## CELE_F44E7.4 Insulin-degrading enzyme in Caenorhabditis elegans

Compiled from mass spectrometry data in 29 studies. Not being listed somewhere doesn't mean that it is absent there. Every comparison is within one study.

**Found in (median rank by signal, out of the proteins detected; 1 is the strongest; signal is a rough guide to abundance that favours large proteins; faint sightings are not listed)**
- whole animal [rank 300 of 4700 (4 studies, 200 to 350)]
- dauer larva [rank 290 of 3100 (1 study)]
- larva [rank 330 of 3300 (1 study)]
- embryo [rank 260 of 1900 (1 study)]
- young adult [rank 350 of 3000 (4 studies, 240 to 500)]
- whole organism [rank 470 of 3800 (7 studies, 340 to 800)]
- gonad [rank 420 of 2500 (1 study)]
- whole body [rank 390 of 1800 (7 studies, 110 to 1100)]
- L4 larva [rank 380 of 1700 (1 study)]
- intestine [rank 510 of 2100 (1 study)]
- adult worm [rank 920 of 2100 (1 study)]
- whole worm [rank 790 of 1400 (1 study)]

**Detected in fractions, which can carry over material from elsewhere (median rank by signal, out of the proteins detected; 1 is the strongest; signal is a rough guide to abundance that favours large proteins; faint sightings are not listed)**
- whole-animal lysate, insoluble fraction [rank 280 of 2700 (1 study)]
- whole animal, insoluble fraction [rank 360 of 3900 (1 study)]
- whole-animal lysate, soluble fraction [rank 390 of 4000 (1 study)]

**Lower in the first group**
- day 6 vs day 0, wild type — insoluble protein aggregates from Caenorhabditis elegans — 1.8-fold (n=3)
- added Hsp16.2 vs no added chaperone — insoluble fraction of lysate from non-synchronized hsp-17 deletion Caenorhabditis elegans heated at 37 °C — 2.3-fold (n=4)
- daf-2(e1370) vs wild type, both at day 15 of adulthood — whole adult C. elegans worms — 1.8-fold (n=4)

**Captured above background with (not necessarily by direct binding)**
- Hsp16.2 pull-down vs pre-immune serum control, at 20 °C — antiserum co-immunoprecipitations from lysate of mixed-stage Caenorhabditis elegans worms — 40-fold (n=3)